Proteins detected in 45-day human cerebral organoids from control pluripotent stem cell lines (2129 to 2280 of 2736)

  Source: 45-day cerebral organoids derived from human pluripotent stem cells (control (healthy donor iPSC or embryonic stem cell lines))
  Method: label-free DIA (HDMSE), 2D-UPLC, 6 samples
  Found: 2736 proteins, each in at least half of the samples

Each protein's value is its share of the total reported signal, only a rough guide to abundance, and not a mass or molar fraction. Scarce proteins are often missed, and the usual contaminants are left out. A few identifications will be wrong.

{"rank": 2129, "gene": "NEK5", "protein_name": "Serine/threonine-protein kinase Nek5", "amount (ppm)": 24, "seen_in": "6/6"}
{"rank": 2130, "gene": "LAMB4", "protein_name": "Laminin subunit beta-4", "amount (ppm)": 24, "seen_in": "6/6"}
{"rank": 2131, "gene": "RAB1A/RAB15/RAB13", "protein_name": "Ras-related protein Rab-1A", "amount (ppm)": 24, "seen_in": "6/6"}
{"rank": 2132, "gene": "MYO1E", "protein_name": "Unconventional myosin-Ie", "amount (ppm)": 24, "seen_in": "6/6"}
{"rank": 2133, "gene": "PLCE1", "protein_name": "1-phosphatidylinositol 4,5-bisphosphate phosphodiesterase epsilon-1", "amount (ppm)": 24, "seen_in": "6/6"}
{"rank": 2134, "gene": "TUBB4B", "protein_name": "Tubulin beta-4B chain", "amount (ppm)": 24, "seen_in": "6/6"}
{"rank": 2135, "gene": "RAB23", "protein_name": "Ras-related protein Rab-23", "amount (ppm)": 24, "seen_in": "6/6"}
{"rank": 2136, "gene": "XIRP2", "protein_name": "Xin actin-binding repeat-containing protein 2", "amount (ppm)": 24, "seen_in": "6/6"}
{"rank": 2137, "gene": "CRYBB1", "protein_name": "Beta-crystallin B1", "amount (ppm)": 24, "seen_in": "6/6"}
{"rank": 2138, "gene": "LSM12", "protein_name": "Protein LSM12", "amount (ppm)": 24, "seen_in": "6/6"}
{"rank": 2139, "gene": "TMOD2", "protein_name": "Tropomodulin-2", "amount (ppm)": 24, "seen_in": "5/6"}
{"rank": 2140, "gene": "MPST", "protein_name": "3-mercaptopyruvate sulfurtransferase", "amount (ppm)": 24, "seen_in": "6/6"}
{"rank": 2141, "gene": "RYR2", "protein_name": "Ryanodine receptor 2", "amount (ppm)": 23, "seen_in": "6/6"}
{"rank": 2142, "gene": "CEP250", "protein_name": "Centrosome-associated protein CEP250", "amount (ppm)": 23, "seen_in": "6/6"}
{"rank": 2143, "gene": "PLD3", "protein_name": "5'-3' exonuclease PLD3", "amount (ppm)": 23, "seen_in": "6/6"}
{"rank": 2144, "gene": "PSMD1", "protein_name": "26S proteasome non-ATPase regulatory subunit 1", "amount (ppm)": 23, "seen_in": "6/6"}
{"rank": 2145, "gene": "TAGLN2", "protein_name": "Transgelin-2", "amount (ppm)": 23, "seen_in": "5/6"}
{"rank": 2146, "gene": "UCHL3", "protein_name": "Ubiquitin carboxyl-terminal hydrolase isozyme L3", "amount (ppm)": 23, "seen_in": "4/6"}
{"rank": 2147, "gene": "PTPRF", "protein_name": "Receptor-type tyrosine-protein phosphatase F", "amount (ppm)": 23, "seen_in": "6/6"}
{"rank": 2148, "gene": "FN3KRP", "protein_name": "Ketosamine-3-kinase", "amount (ppm)": 23, "seen_in": "6/6"}
{"rank": 2149, "gene": "POFUT1", "protein_name": "GDP-fucose protein O-fucosyltransferase 1", "amount (ppm)": 23, "seen_in": "6/6"}
{"rank": 2150, "gene": "SMARCA4", "protein_name": "SWI/SNF-related matrix-associated actin-dependent regulator of chromatin subfamily A member 4", "amount (ppm)": 23, "seen_in": "6/6"}
{"rank": 2151, "gene": "MRI1", "protein_name": "Methylthioribose-1-phosphate isomerase", "amount (ppm)": 23, "seen_in": "6/6"}
{"rank": 2152, "gene": "CNPY3", "protein_name": "Protein canopy homolog 3", "amount (ppm)": 23, "seen_in": "6/6"}
{"rank": 2153, "gene": "SEPTIN4", "protein_name": "Septin-4", "amount (ppm)": 23, "seen_in": "6/6"}
{"rank": 2154, "gene": "MAGED2", "protein_name": "Melanoma-associated antigen D2", "amount (ppm)": 23, "seen_in": "6/6"}
{"rank": 2155, "gene": "RFC2", "protein_name": "Replication factor C subunit 2", "amount (ppm)": 22, "seen_in": "6/6"}
{"rank": 2156, "gene": "YTHDF2", "protein_name": "YTH domain-containing family protein 2", "amount (ppm)": 22, "seen_in": "6/6"}
{"rank": 2157, "gene": "FTSJ3", "protein_name": "pre-rRNA 2'-O-ribose RNA methyltransferase FTSJ3", "amount (ppm)": 22, "seen_in": "6/6"}
{"rank": 2158, "gene": "CALB1", "protein_name": "Calbindin", "amount (ppm)": 22, "seen_in": "6/6"}
{"rank": 2159, "gene": "ACSL3", "protein_name": "Fatty acid CoA ligase Acsl3", "amount (ppm)": 22, "seen_in": "5/6"}
{"rank": 2160, "gene": "ISOC1", "protein_name": "Isochorismatase domain-containing protein 1", "amount (ppm)": 22, "seen_in": "6/6"}
{"rank": 2161, "gene": "MYBBP1A", "protein_name": "Myb-binding protein 1A", "amount (ppm)": 22, "seen_in": "6/6"}
{"rank": 2162, "gene": "PALM", "protein_name": "Paralemmin-1", "amount (ppm)": 22, "seen_in": "6/6"}
{"rank": 2163, "gene": "NRCAM", "protein_name": "Neuronal cell adhesion molecule", "amount (ppm)": 22, "seen_in": "6/6"}
{"rank": 2164, "gene": "GSK3B", "protein_name": "Glycogen synthase kinase-3 beta", "amount (ppm)": 22, "seen_in": "6/6"}
{"rank": 2165, "gene": "RPL3L", "protein_name": "Ribosomal protein uL3-like", "amount (ppm)": 22, "seen_in": "6/6"}
{"rank": 2166, "gene": "SRGAP3", "protein_name": "SLIT-ROBO Rho GTPase-activating protein 3", "amount (ppm)": 22, "seen_in": "6/6"}
{"rank": 2167, "gene": "TFCP2", "protein_name": "Alpha-globin transcription factor CP2", "amount (ppm)": 22, "seen_in": "5/6"}
{"rank": 2168, "gene": "TG", "protein_name": "Thyroglobulin", "amount (ppm)": 22, "seen_in": "6/6"}
{"rank": 2169, "gene": "DDX21", "protein_name": "Nucleolar RNA helicase 2", "amount (ppm)": 22, "seen_in": "6/6"}
{"rank": 2170, "gene": "LSM14A", "protein_name": "Protein LSM14 homolog A", "amount (ppm)": 22, "seen_in": "6/6"}
{"rank": 2171, "gene": "SPTBN5", "protein_name": "Spectrin beta chain, non-erythrocytic 5", "amount (ppm)": 22, "seen_in": "6/6"}
{"rank": 2172, "gene": "CDHR1", "protein_name": "Cadherin-related family member 1", "amount (ppm)": 22, "seen_in": "6/6"}
{"rank": 2173, "gene": "XRCC1", "protein_name": "DNA repair protein XRCC1", "amount (ppm)": 22, "seen_in": "6/6"}
{"rank": 2174, "gene": "DMBT1", "protein_name": "Scavenger receptor cysteine-rich domain-containing protein DMBT1", "amount (ppm)": 22, "seen_in": "6/6"}
{"rank": 2175, "gene": "EIF1B/EIF1", "protein_name": "Eukaryotic translation initiation factor 1b", "amount (ppm)": 22, "seen_in": "6/6"}
{"rank": 2176, "gene": "RPL15", "protein_name": "Large ribosomal subunit protein eL15", "amount (ppm)": 22, "seen_in": "6/6"}
{"rank": 2177, "gene": "VRK2", "protein_name": "Serine/threonine-protein kinase VRK2", "amount (ppm)": 22, "seen_in": "4/6"}
{"rank": 2178, "gene": "ACAA1", "protein_name": "3-ketoacyl-CoA thiolase, peroxisomal", "amount (ppm)": 22, "seen_in": "6/6"}
{"rank": 2179, "gene": "RAB3C", "protein_name": "Ras-related protein Rab-3C", "amount (ppm)": 21, "seen_in": "6/6"}
{"rank": 2180, "gene": "DSP", "protein_name": "Desmoplakin", "amount (ppm)": 21, "seen_in": "6/6"}
{"rank": 2181, "gene": "IFT27", "protein_name": "Intraflagellar transport protein 27 homolog", "amount (ppm)": 21, "seen_in": "6/6"}
{"rank": 2182, "gene": "HLA-A/HLA-C", "protein_name": "HLA class I histocompatibility antigen, A alpha chain", "amount (ppm)": 21, "seen_in": "6/6"}
{"rank": 2183, "gene": "PAWR", "protein_name": "PRKC apoptosis WT1 regulator protein", "amount (ppm)": 21, "seen_in": "6/6"}
{"rank": 2184, "gene": "TPPP", "protein_name": "Tubulin polymerization-promoting protein", "amount (ppm)": 21, "seen_in": "6/6"}
{"rank": 2185, "gene": "TTC9C", "protein_name": "Tetratricopeptide repeat protein 9C", "amount (ppm)": 21, "seen_in": "6/6"}
{"rank": 2186, "gene": "FMR1", "protein_name": "Fragile X messenger ribonucleoprotein 1", "amount (ppm)": 21, "seen_in": "5/6"}
{"rank": 2187, "gene": "PSME4", "protein_name": "Proteasome activator complex subunit 4", "amount (ppm)": 21, "seen_in": "6/6"}
{"rank": 2188, "gene": "SGSH", "protein_name": "N-sulphoglucosamine sulphohydrolase", "amount (ppm)": 21, "seen_in": "6/6"}
{"rank": 2189, "gene": "CCDC85C", "protein_name": "Coiled-coil domain-containing protein 85C", "amount (ppm)": 21, "seen_in": "6/6"}
{"rank": 2190, "gene": "ZNF395", "protein_name": "Zinc finger protein 395", "amount (ppm)": 21, "seen_in": "6/6"}
{"rank": 2191, "gene": "HDAC2/HDAC1", "protein_name": "Histone deacetylase 2", "amount (ppm)": 21, "seen_in": "6/6"}
{"rank": 2192, "gene": "JMJD6", "protein_name": "Bifunctional arginine demethylase and lysyl-hydroxylase JMJD6", "amount (ppm)": 21, "seen_in": "6/6"}
{"rank": 2193, "gene": "CDK12", "protein_name": "Cyclin-dependent kinase 12", "amount (ppm)": 21, "seen_in": "6/6"}
{"rank": 2194, "gene": "EIF5B", "protein_name": "Eukaryotic translation initiation factor 5B", "amount (ppm)": 21, "seen_in": "6/6"}
{"rank": 2195, "gene": "UBA6", "protein_name": "Ubiquitin-like modifier-activating enzyme 6", "amount (ppm)": 21, "seen_in": "6/6"}
{"rank": 2196, "gene": "TRIM3", "protein_name": "Tripartite motif-containing protein 3", "amount (ppm)": 21, "seen_in": "4/6"}
{"rank": 2197, "gene": "NELFA", "protein_name": "Negative elongation factor A", "amount (ppm)": 21, "seen_in": "6/6"}
{"rank": 2198, "gene": "TMEM35A", "protein_name": "Novel acetylcholine receptor chaperone", "amount (ppm)": 21, "seen_in": "6/6"}
{"rank": 2199, "gene": "CSTF2T", "protein_name": "Cleavage stimulation factor subunit 2 tau variant", "amount (ppm)": 21, "seen_in": "6/6"}
{"rank": 2200, "gene": "H2AC1", "protein_name": "Histone H2A type 1-A", "amount (ppm)": 20, "seen_in": "6/6"}
{"rank": 2201, "gene": "SKIL", "protein_name": "Ski-like protein", "amount (ppm)": 20, "seen_in": "6/6"}
{"rank": 2202, "gene": "COPS5", "protein_name": "COP9 signalosome complex subunit 5", "amount (ppm)": 20, "seen_in": "6/6"}
{"rank": 2203, "gene": "GRSF1", "protein_name": "G-rich sequence factor 1", "amount (ppm)": 20, "seen_in": "6/6"}
{"rank": 2204, "gene": "SLC1A3", "protein_name": "Excitatory amino acid transporter 1", "amount (ppm)": 20, "seen_in": "6/6"}
{"rank": 2205, "gene": "AKT1", "protein_name": "RAC-alpha serine/threonine-protein kinase", "amount (ppm)": 20, "seen_in": "6/6"}
{"rank": 2206, "gene": "ARPC2", "protein_name": "Actin-related protein 2/3 complex subunit 2", "amount (ppm)": 20, "seen_in": "6/6"}
{"rank": 2207, "gene": "CFAP74", "protein_name": "Cilia- and flagella-associated protein 74", "amount (ppm)": 20, "seen_in": "6/6"}
{"rank": 2208, "gene": "SPTBN2", "protein_name": "Spectrin beta chain, non-erythrocytic 2", "amount (ppm)": 20, "seen_in": "6/6"}
{"rank": 2209, "gene": "LCORL", "protein_name": "Ligand-dependent nuclear receptor corepressor-like protein", "amount (ppm)": 20, "seen_in": "5/6"}
{"rank": 2210, "gene": "ATP6AP1", "protein_name": "V-type proton ATPase subunit S1", "amount (ppm)": 20, "seen_in": "5/6"}
{"rank": 2211, "gene": "NRXN2", "protein_name": "Neurexin-2", "amount (ppm)": 20, "seen_in": "5/6"}
{"rank": 2212, "gene": "HSF4", "protein_name": "Heat shock factor protein 4", "amount (ppm)": 20, "seen_in": "4/6"}
{"rank": 2213, "gene": "SEC13", "protein_name": "Protein SEC13 homolog", "amount (ppm)": 20, "seen_in": "6/6"}
{"rank": 2214, "gene": "LRRFIP2", "protein_name": "Leucine-rich repeat flightless-interacting protein 2", "amount (ppm)": 20, "seen_in": "6/6"}
{"rank": 2215, "gene": "GYG1", "protein_name": "Glycogenin-1", "amount (ppm)": 20, "seen_in": "5/6"}
{"rank": 2216, "gene": "NAV3", "protein_name": "Neuron navigator 3", "amount (ppm)": 20, "seen_in": "6/6"}
{"rank": 2217, "gene": "AARS2", "protein_name": "Alanine--tRNA ligase, mitochondrial", "amount (ppm)": 20, "seen_in": "6/6"}
{"rank": 2218, "gene": "CNTNAP2", "protein_name": "Contactin-associated protein-like 2", "amount (ppm)": 20, "seen_in": "5/6"}
{"rank": 2219, "gene": "C11orf54", "protein_name": "Ester hydrolase C11orf54", "amount (ppm)": 20, "seen_in": "5/6"}
{"rank": 2220, "gene": "EEF1A2", "protein_name": "Elongation factor 1-alpha 2", "amount (ppm)": 20, "seen_in": "6/6"}
{"rank": 2221, "gene": "SPCS3", "protein_name": "Signal peptidase complex subunit 3", "amount (ppm)": 20, "seen_in": "6/6"}
{"rank": 2222, "gene": "PPFIBP1", "protein_name": "Liprin-beta-1", "amount (ppm)": 20, "seen_in": "6/6"}
{"rank": 2223, "gene": "FBLL1", "protein_name": "RNA 2'-O-methyltransferase FBLL1", "amount (ppm)": 20, "seen_in": "6/6"}
{"rank": 2224, "gene": "KLHL7", "protein_name": "Kelch-like protein 7", "amount (ppm)": 20, "seen_in": "6/6"}
{"rank": 2225, "gene": "RANBP3", "protein_name": "Ran-binding protein 3", "amount (ppm)": 19, "seen_in": "6/6"}
{"rank": 2226, "gene": "NAMPT", "protein_name": "Nicotinamide phosphoribosyltransferase", "amount (ppm)": 19, "seen_in": "6/6"}
{"rank": 2227, "gene": "HNRNPLL", "protein_name": "Heterogeneous nuclear ribonucleoprotein L-like", "amount (ppm)": 19, "seen_in": "6/6"}
{"rank": 2228, "gene": "FAF2", "protein_name": "FAS-associated factor 2", "amount (ppm)": 19, "seen_in": "6/6"}
{"rank": 2229, "gene": "ASPH", "protein_name": "Aspartyl/asparaginyl beta-hydroxylase", "amount (ppm)": 19, "seen_in": "6/6"}
{"rank": 2230, "gene": "LUM", "protein_name": "Lumican", "amount (ppm)": 19, "seen_in": "6/6"}
{"rank": 2231, "gene": "DHRS7", "protein_name": "Dehydrogenase/reductase SDR family member 7", "amount (ppm)": 19, "seen_in": "5/6"}
{"rank": 2232, "gene": "MRPL28", "protein_name": "Large ribosomal subunit protein bL28m", "amount (ppm)": 19, "seen_in": "6/6"}
{"rank": 2233, "gene": "COMT", "protein_name": "Catechol O-methyltransferase", "amount (ppm)": 19, "seen_in": "6/6"}
{"rank": 2234, "gene": "RRAS/RRAS2", "protein_name": "Ras-related protein R-Ras", "amount (ppm)": 19, "seen_in": "6/6"}
{"rank": 2235, "gene": "CYP27B1", "protein_name": "25-hydroxyvitamin D-1 alpha hydroxylase, mitochondrial", "amount (ppm)": 19, "seen_in": "6/6"}
{"rank": 2236, "gene": "VAMP2", "protein_name": "Vesicle-associated membrane protein 2", "amount (ppm)": 19, "seen_in": "6/6"}
{"rank": 2237, "gene": "TMED7", "protein_name": "Transmembrane emp24 domain-containing protein 7", "amount (ppm)": 19, "seen_in": "6/6"}
{"rank": 2238, "gene": "SRRM1", "protein_name": "Serine/arginine repetitive matrix protein 1", "amount (ppm)": 19, "seen_in": "6/6"}
{"rank": 2239, "gene": "MYL6B", "protein_name": "Myosin light chain 6B", "amount (ppm)": 19, "seen_in": "6/6"}
{"rank": 2240, "gene": "GTF2A1", "protein_name": "Transcription initiation factor IIA subunit 1", "amount (ppm)": 18, "seen_in": "6/6"}
{"rank": 2241, "gene": "MCM5", "protein_name": "DNA replication licensing factor MCM5", "amount (ppm)": 18, "seen_in": "3/6"}
{"rank": 2242, "gene": "MAPRE3", "protein_name": "Microtubule-associated protein RP/EB family member 3", "amount (ppm)": 18, "seen_in": "6/6"}
{"rank": 2243, "gene": "DUOX2", "protein_name": "Dual oxidase 2", "amount (ppm)": 18, "seen_in": "6/6"}
{"rank": 2244, "gene": "PPM1B", "protein_name": "Protein phosphatase 1B", "amount (ppm)": 18, "seen_in": "6/6"}
{"rank": 2245, "gene": "SNCA", "protein_name": "Alpha-synuclein", "amount (ppm)": 18, "seen_in": "6/6"}
{"rank": 2246, "gene": "CUL5", "protein_name": "Cullin-5", "amount (ppm)": 18, "seen_in": "6/6"}
{"rank": 2247, "gene": "MTFR1L", "protein_name": "Mitochondrial fission regulator 1-like", "amount (ppm)": 18, "seen_in": "6/6"}
{"rank": 2248, "gene": "AP1G1", "protein_name": "AP-1 complex subunit gamma-1", "amount (ppm)": 18, "seen_in": "4/6"}
{"rank": 2249, "gene": "VPS13A", "protein_name": "Intermembrane lipid transfer protein VPS13A", "amount (ppm)": 18, "seen_in": "6/6"}
{"rank": 2250, "gene": "RAB12", "protein_name": "Ras-related protein Rab-12", "amount (ppm)": 18, "seen_in": "6/6"}
{"rank": 2251, "gene": "CTNND2", "protein_name": "Catenin delta-2", "amount (ppm)": 18, "seen_in": "6/6"}
{"rank": 2252, "gene": "EIF4E", "protein_name": "Eukaryotic translation initiation factor 4E", "amount (ppm)": 18, "seen_in": "6/6"}
{"rank": 2253, "gene": "PON2", "protein_name": "Serum paraoxonase/arylesterase 2", "amount (ppm)": 18, "seen_in": "3/6"}
{"rank": 2254, "gene": "XPNPEP3", "protein_name": "Xaa-Pro aminopeptidase 3", "amount (ppm)": 18, "seen_in": "6/6"}
{"rank": 2255, "gene": "CPNE5", "protein_name": "Copine-5", "amount (ppm)": 18, "seen_in": "6/6"}
{"rank": 2256, "gene": "RPS6KA3", "protein_name": "Ribosomal protein S6 kinase alpha-3", "amount (ppm)": 18, "seen_in": "6/6"}
{"rank": 2257, "gene": "GNG4", "protein_name": "Guanine nucleotide-binding protein G(I)/G(S)/G(O) subunit gamma-4", "amount (ppm)": 18, "seen_in": "4/6"}
{"rank": 2258, "gene": "KIF9", "protein_name": "Kinesin-like protein KIF9", "amount (ppm)": 18, "seen_in": "6/6"}
{"rank": 2259, "gene": "SFXN3", "protein_name": "Sideroflexin-3", "amount (ppm)": 18, "seen_in": "6/6"}
{"rank": 2260, "gene": "NDUFS6", "protein_name": "NADH dehydrogenase [ubiquinone] iron-sulfur protein 6, mitochondrial", "amount (ppm)": 18, "seen_in": "6/6"}
{"rank": 2261, "gene": "ZSCAN29", "protein_name": "Zinc finger and SCAN domain-containing protein 29", "amount (ppm)": 18, "seen_in": "5/6"}
{"rank": 2262, "gene": "EPB41L1", "protein_name": "Band 4.1-like protein 1", "amount (ppm)": 18, "seen_in": "6/6"}
{"rank": 2263, "gene": "CDKAL1", "protein_name": "Threonylcarbamoyladenosine tRNA methylthiotransferase", "amount (ppm)": 18, "seen_in": "6/6"}
{"rank": 2264, "gene": "NDUFA6", "protein_name": "NADH dehydrogenase [ubiquinone] 1 alpha subcomplex subunit 6", "amount (ppm)": 18, "seen_in": "6/6"}
{"rank": 2265, "gene": "METAP2", "protein_name": "Methionine aminopeptidase 2", "amount (ppm)": 18, "seen_in": "6/6"}
{"rank": 2266, "gene": "H2AX", "protein_name": "Histone H2AX", "amount (ppm)": 18, "seen_in": "6/6"}
{"rank": 2267, "gene": "AKAP8L", "protein_name": "A-kinase anchor protein 8-like", "amount (ppm)": 18, "seen_in": "6/6"}
{"rank": 2268, "gene": "HPCA", "protein_name": "Neuron-specific calcium-binding protein hippocalcin", "amount (ppm)": 18, "seen_in": "6/6"}
{"rank": 2269, "gene": "CNTLN", "protein_name": "Centlein", "amount (ppm)": 17, "seen_in": "6/6"}
{"rank": 2270, "gene": "FLOT2", "protein_name": "Flotillin-2", "amount (ppm)": 17, "seen_in": "6/6"}
{"rank": 2271, "gene": "NIPSNAP3B", "protein_name": "Protein NipSnap homolog 3B", "amount (ppm)": 17, "seen_in": "6/6"}
{"rank": 2272, "gene": "COPA", "protein_name": "Coatomer subunit alpha", "amount (ppm)": 17, "seen_in": "4/6"}
{"rank": 2273, "gene": "MPHOSPH8", "protein_name": "M-phase phosphoprotein 8", "amount (ppm)": 17, "seen_in": "5/6"}
{"rank": 2274, "gene": "RASGRF2", "protein_name": "Ras-specific guanine nucleotide-releasing factor 2", "amount (ppm)": 17, "seen_in": "6/6"}
{"rank": 2275, "gene": "PLXND1", "protein_name": "Plexin-D1", "amount (ppm)": 17, "seen_in": "6/6"}
{"rank": 2276, "gene": "TOM1", "protein_name": "Target of Myb1 membrane trafficking protein", "amount (ppm)": 17, "seen_in": "6/6"}
{"rank": 2277, "gene": "CRYZL1", "protein_name": "Quinone oxidoreductase-like protein 1", "amount (ppm)": 17, "seen_in": "6/6"}
{"rank": 2278, "gene": "BCAT1", "protein_name": "Branched-chain-amino-acid aminotransferase, cytosolic", "amount (ppm)": 17, "seen_in": "6/6"}
{"rank": 2279, "gene": "UQCRQ", "protein_name": "Cytochrome b-c1 complex subunit 8", "amount (ppm)": 17, "seen_in": "6/6"}
{"rank": 2280, "gene": "PLB1", "protein_name": "Phospholipase B1, membrane-associated", "amount (ppm)": 17, "seen_in": "4/6"}